Vitis vinifera Glyceraldehyde-3-phosphate dehydrogenase (VIT_17s0000g10430)

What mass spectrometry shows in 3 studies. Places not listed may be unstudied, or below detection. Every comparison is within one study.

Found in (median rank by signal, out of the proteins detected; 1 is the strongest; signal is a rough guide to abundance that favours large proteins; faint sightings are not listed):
- berry mesocarp — rank 1 of 1400 (1 study)
- leaf petiole (Vitis vinifera with Grapevine red blotch virus) — rank 3 of 4000 (1 study)
- leaf petiole — rank 4 of 3900 (1 study)
- berry skin (Vitis vinifera with Vitis berlandieri with Vitis riparia) — rank 6 of 1000 (1 study)
- berry skin — rank 7 of 1000 (1 study)
- berry skin (Vitis vinifera with Vitis labrusca) — rank 9 of 820 (1 study)
- young leaf (Vitis vinifera with Grapevine red blotch virus) — rank 29 of 2400 (1 study)
- young leaf — rank 38 of 2400 (1 study)
- leaf (Vitis vinifera with Grapevine red blotch virus) — rank 45 of 3000 (1 study)
- leaf — rank 51 of 2900 (1 study)